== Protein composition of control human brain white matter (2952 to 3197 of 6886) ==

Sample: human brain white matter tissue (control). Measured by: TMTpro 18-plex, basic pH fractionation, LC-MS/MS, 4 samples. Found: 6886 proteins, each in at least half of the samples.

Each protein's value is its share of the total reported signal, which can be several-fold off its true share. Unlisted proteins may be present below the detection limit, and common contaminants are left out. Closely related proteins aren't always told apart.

gene name,protein,share (ppm)
UBE2F,NEDD8-conjugating enzyme UBE2F,59
PLEKHA5,Pleckstrin homology domain-containing family A member 5,59
PRPF40A,Pre-mRNA-processing factor 40 homolog A,59
CCDC93,Coiled-coil domain-containing protein 93,59
GRIK2,"Glutamate receptor ionotropic, kainate 2",59
MRPS18B,Small ribosomal subunit protein mS40,59
PSMB2,Proteasome subunit beta type-2,59
CNTN4,Contactin-4,59
GUCY1A1,Guanylate cyclase soluble subunit alpha-1,59
SNRPD2,Small nuclear ribonucleoprotein Sm D2,59
RASA3,Ras GTPase-activating protein 3,59
FAF2,FAS-associated factor 2,59
ACBD5,Acyl-CoA-binding domain-containing protein 5,58
SLC25A1,"Tricarboxylate transport protein, mitochondrial",58
DDX23,Probable ATP-dependent RNA helicase DDX23,58
LACTB,"Serine beta-lactamase-like protein LACTB, mitochondrial",58
SYT5,Synaptotagmin-5,58
RPA2,Replication protein A 32 kDa subunit,58
HECTD1,E3 ubiquitin-protein ligase HECTD1,58
KIFBP,KIF-binding protein,58
CD109,CD109 antigen,58
NDUFAF3,NADH dehydrogenase [ubiquinone] 1 alpha subcomplex assembly factor 3,58
WDR26,WD repeat-containing protein 26,58
PPOX,Protoporphyrinogen oxidase,58
STAM2,Signal transducing adapter molecule 2,58
MBOAT7,Membrane-bound acylglycerophosphatidylinositol O-acyltransferase MBOAT7,58
CD163,Scavenger receptor cysteine-rich type 1 protein M130,58
KCNA1,Potassium voltage-gated channel subfamily A member 1,58
BCR,Breakpoint cluster region protein,58
PPP1R9A,Neurabin-1,58
RAB31,Ras-related protein Rab-31,58
CDC5L,Cell division cycle 5-like protein,58
TMEM94,Transmembrane protein 94,58
CNN1,Calponin-1,58
MIA3,Transport and Golgi organization protein 1 homolog,57
ABCF1,ATP-binding cassette sub-family F member 1,57
PPIL3,Peptidyl-prolyl cis-trans isomerase-like 3,57
ADCY5,Adenylate cyclase type 5,57
VWA1,von Willebrand factor A domain-containing protein 1,57
NOL3,Nucleolar protein 3,57
DOC2A,Double C2-like domain-containing protein alpha,57
ART3,Ecto-ADP-ribosyltransferase 3,57
FRY,Protein furry homolog,57
EEF1E1,Eukaryotic translation elongation factor 1 epsilon-1,57
SNRPD3,Small nuclear ribonucleoprotein Sm D3,57
SH2D5,SH2 domain-containing protein 5,57
MINDY3,Ubiquitin carboxyl-terminal hydrolase MINDY-3,57
BPGM,Bisphosphoglycerate mutase,57
NENF,Neudesin,57
SAE1,SUMO-activating enzyme subunit 1,57
ISOC2,Isochorismatase domain-containing protein 2,57
PLD1,Phospholipase D1,57
ENTPD3,Ectonucleoside triphosphate diphosphohydrolase 3,57
COASY,Bifunctional coenzyme A synthase,57
ZDHHC5,Palmitoyltransferase ZDHHC5,57
RPS21,Small ribosomal subunit protein eS21,57
FAM177A1,Protein FAM177A1,57
SNRPA,U1 small nuclear ribonucleoprotein A,57
RPLP1,Large ribosomal subunit protein P1,57
D2HGDH,"D-2-hydroxyglutarate dehydrogenase, mitochondrial",57
MANF,Mesencephalic astrocyte-derived neurotrophic factor,57
CPOX,"Oxygen-dependent coproporphyrinogen-III oxidase, mitochondrial",57
NAV1,Neuron navigator 1,57
SLC44A2,Choline transporter-like protein 2,57
A1BG,Alpha-1B-glycoprotein,57
RPS26,Small ribosomal subunit protein eS26,57
GBF1,Golgi-specific brefeldin A-resistance guanine nucleotide exchange factor 1,56
SLC2A1,"Solute carrier family 2, facilitated glucose transporter member 1",56
NEDD8,Ubiquitin-like protein NEDD8,56
RPL28,Large ribosomal subunit protein eL28,56
INSR,Insulin receptor,56
PCDH7,Protocadherin-7,56
FAH,Fumarylacetoacetase,56
CLCN3,H(+)/Cl(-) exchange transporter 3,56
ADCY8,Adenylate cyclase type 8,56
MRPL1,Large ribosomal subunit protein uL1m,56
NAE1,NEDD8-activating enzyme E1 regulatory subunit,56
KIF13B,Kinesin-like protein KIF13B,56
FAM114A2,Protein FAM114A2,56
EFL1,Elongation factor-like GTPase 1,56
DDX24,ATP-dependent RNA helicase DDX24,56
WDR45,WD repeat domain phosphoinositide-interacting protein 4,56
CAND2,Cullin-associated NEDD8-dissociated protein 2,56
PDP1,"[Pyruvate dehydrogenase [acetyl-transferring]]-phosphatase 1, mitochondrial",56
OXSM,"3-oxoacyl-[acyl-carrier-protein] synthase, mitochondrial",56
ABHD6,Monoacylglycerol lipase ABHD6,56
RMC1,Regulator of MON1-CCZ1 complex,56
MAP7,Ensconsin,56
GPT,Alanine aminotransferase 1,56
PRRC2C,Protein PRRC2C,56
REEP2,Receptor expression-enhancing protein 2,56
LAMP1,Lysosome-associated membrane glycoprotein 1,56
GSTZ1,Maleylacetoacetate isomerase,56
COL2A1,Collagen alpha-1(II) chain,56
WDR45B,WD repeat domain phosphoinositide-interacting protein 3,56
TGFBI,Transforming growth factor-beta-induced protein ig-h3,56
RNF214,RING finger protein 214,56
SPP1,Osteopontin,56
TMCC2,Transmembrane and coiled-coil domains protein 2,56
COPG2,Coatomer subunit gamma-2,56
CPD,Carboxypeptidase D,56
SLC30A9,"Proton-coupled zinc antiporter SLC30A9, mitochondrial",56
GNG13,Guanine nucleotide-binding protein G(I)/G(S)/G(O) subunit gamma-13,55
KLC4,Kinesin light chain 4,55
PPCS,Phosphopantothenate--cysteine ligase,55
CRP,C-reactive protein,55
GLRX3,Glutaredoxin-3,55
ERBIN,Erbin,55
EIPR1,EARP and GARP complex-interacting protein 1,55
STAT2,Signal transducer and activator of transcription 2,55
CRBN,Protein cereblon,55
MSH2,DNA mismatch repair protein Msh2,55
ACSF2,"Medium-chain acyl-CoA ligase ACSF2, mitochondrial",55
MNDA,Myeloid cell nuclear differentiation antigen,55
TTBK1,Tau-tubulin kinase 1,55
DCTN5,Dynactin subunit 5,55
NUMB,Protein numb homolog,55
TIGAR,"Fructose-2,6-bisphosphatase TIGAR",55
ADH1B,All-trans-retinol dehydrogenase [NAD(+)] ADH1B,55
C8orf82,UPF0598 protein C8orf82,55
ARHGEF10L,Rho guanine nucleotide exchange factor 10-like protein,55
MSI2,RNA-binding protein Musashi homolog 2,55
DGKG,Diacylglycerol kinase gamma,55
FKBP15,FK506-binding protein 15,55
ANO6,Anoctamin-6,55
ANKRD29,Ankyrin repeat domain-containing protein 29,55
MTMR12,Myotubularin-related protein 12,55
C1R,Complement subcomponent C1r,55
GET4,Golgi to ER traffic protein 4 homolog,55
SETD3,Actin-histidine N-methyltransferase,55
DRG2,Developmentally-regulated GTP-binding protein 2,55
TMPO,"Lamina-associated polypeptide 2, isoforms beta/gamma",55
RUNDC3A,RUN domain-containing protein 3A,55
SLC30A3,Probable proton-coupled zinc antiporter SLC30A3,55
IRAG1,"Inositol 1,4,5-triphosphate receptor-associated 1",55
CALU,Calumenin,55
NDUFAF2,NADH dehydrogenase [ubiquinone] 1 alpha subcomplex assembly factor 2,55
ABCB9,ABCB9 protein,55
RBM17,Splicing factor 45,55
TXN2,"Thioredoxin, mitochondrial",55
GRIN2A,"Glutamate receptor ionotropic, NMDA 2A",55
PCBD1,Pterin-4-alpha-carbinolamine dehydratase,55
TAMM41,"Phosphatidate cytidylyltransferase, mitochondrial",55
ATP5F1D,"ATP synthase F(1) complex subunit delta, mitochondrial",54
ADO,2-aminoethanethiol dioxygenase,54
AIF1L,Allograft inflammatory factor 1-like,54
CAPS,Calcyphosin,54
UBL5,Ubiquitin-like protein 5,54
ATP13A2,Polyamine-transporting ATPase 13A2,54
SCAMP3,Secretory carrier-associated membrane protein 3,54
MVK,Mevalonate kinase,54
PRKAB2,5'-AMP-activated protein kinase subunit beta-2,54
VAMP3,Vesicle-associated membrane protein 3,54
ERLIN1,Erlin-1,54
LMAN1,Protein ERGIC-53,54
SEC16A,Protein transport protein sec16,54
C1orf198,Uncharacterized protein C1orf198,54
DHX36,ATP-dependent DNA/RNA helicase DHX36,54
HSPA12B,Heat shock 70 kDa protein 12B,54
NEK9,Serine/threonine-protein kinase Nek9,54
APOOL,MICOS complex subunit MIC27,54
JAK1,Tyrosine-protein kinase JAK1,54
CCNY,Cyclin-Y,54
TNIK,TRAF2 and NCK-interacting protein kinase,54
C11orf68,UPF0696 protein C11orf68,54
SLC25A40,Mitochondrial glutathione transporter SLC25A40,54
KLHL22,Kelch-like protein 22,54
COL18A1,Collagen alpha-1(XVIII) chain,54
ARL15,ADP-ribosylation factor-like protein 15,54
EHBP1,EH domain-binding protein 1,54
DHODH,"Dihydroorotate dehydrogenase (quinone), mitochondrial",54
EFR3A,Protein EFR3 homolog A,54
FRMD3,FERM domain-containing protein 3,54
MOGS,Mannosyl-oligosaccharide glucosidase,54
RP2,Protein XRP2,53
RRM2B,Ribonucleoside-diphosphate reductase subunit M2 B,53
PTP4A2,Protein tyrosine phosphatase type IVA 2,53
POLDIP2,Polymerase delta-interacting protein 2,53
GPRC5B,G-protein coupled receptor family C group 5 member B,53
PSMD9,26S proteasome non-ATPase regulatory subunit 9,53
DYNLRB1,Dynein light chain roadblock-type 1,53
CELSR2,Cadherin EGF LAG seven-pass G-type receptor 2,53
RILPL1,RILP-like protein 1,53
EIF2S2,Eukaryotic translation initiation factor 2 subunit 2,53
LRRC20,Leucine-rich repeat-containing protein 20,53
PPM1E,Protein phosphatase 1E,53
EIF3K,Eukaryotic translation initiation factor 3 subunit K,53
TRAPPC5,Trafficking protein particle complex subunit 5,53
OGFRL1,Opioid growth factor receptor-like protein 1,53
ITGA1,Integrin alpha-1,53
PXN,Paxillin,53
UBQLN2,Ubiquilin-2,53
HSBP1,Heat shock factor-binding protein 1,53
MPV17,Protein Mpv17,53
ISCA2,"Iron-sulfur cluster assembly 2 homolog, mitochondrial",53
NSDHL,"Sterol-4-alpha-carboxylate 3-dehydrogenase, decarboxylating",53
CNOT9,CCR4-NOT transcription complex subunit 9,53
PKN1,Serine/threonine-protein kinase N1,53
GPR37L1,G-protein coupled receptor 37-like 1,53
DNAJB11,DnaJ homolog subfamily B member 11,53
SIAE,Sialate O-acetylesterase,53
SLC2A13,Proton myo-inositol cotransporter,53
LYPLA1,Acyl-protein thioesterase 1,52
AGO1,Protein argonaute-1,52
TSPAN8,Tetraspanin-8,52
IGKV1D-33,Immunoglobulin kappa variable 1-33,52
CCDC127,Coiled-coil domain-containing protein 127,52
MIOS,GATOR2 complex protein MIOS,52
UBLCP1,Ubiquitin-like domain-containing CTD phosphatase 1,52
LAMA4,Laminin subunit alpha-4,52
ENPP4,Bis(5'-adenosyl)-triphosphatase ENPP4,52
NUP160,Nuclear pore complex protein Nup160,52
SYNPR,Synaptoporin,52
ADA,Adenosine deaminase,52
SOD3,Extracellular superoxide dismutase [Cu-Zn],52
FGF1,Fibroblast growth factor 1,52
SURF4,Surfeit locus protein 4,52
CSPG4,Chondroitin sulfate proteoglycan 4,52
FHIP2A,FHF complex subunit HOOK interacting protein 2A,52
TBCEL,Tubulin-specific chaperone cofactor E-like protein,52
CLIP3,CAP-Gly domain-containing linker protein 3,52
SAMD4B,Protein Smaug homolog 2,52
A0A0B4J2A0,FGGY_N domain-containing protein,52
PPTC7,Protein phosphatase PTC7 homolog,52
GSTM4,Glutathione transferase,52
FBXO7,F-box only protein 7,52
SULT1A1,Sulfotransferase 1A1,52
CNPY2,Protein canopy homolog 2,52
AKT1,RAC-alpha serine/threonine-protein kinase,52
BRINP1,BMP/retinoic acid-inducible neural-specific protein 1,52
PLXDC2,Plexin domain-containing protein 2,52
SHISA4,Protein shisa-4,52
FMR1,Synaptic functional regulator FMR1,52
RAP2C,Ras-related protein Rap-2c,52
IGBP1,Immunoglobulin-binding protein 1,52
RAB8A,Ras-related protein Rab-8A,51
SCN8A,Sodium channel protein,51
LYN,Tyrosine-protein kinase Lyn,51
PSMF1,Proteasome inhibitor PI31 subunit,51
RCAN2,Calcipressin-2,51
TMEM33,Transmembrane protein 33,51
C1QB,Complement C1q subcomponent subunit B,51
SRSF3,Serine/arginine-rich-splicing factor 3,51
SRR,Serine racemase,51
GMPPA,Mannose-1-phosphate guanylyltransferase regulatory subunit alpha,51
U2SURP,U2 snRNP-associated SURP motif-containing protein,51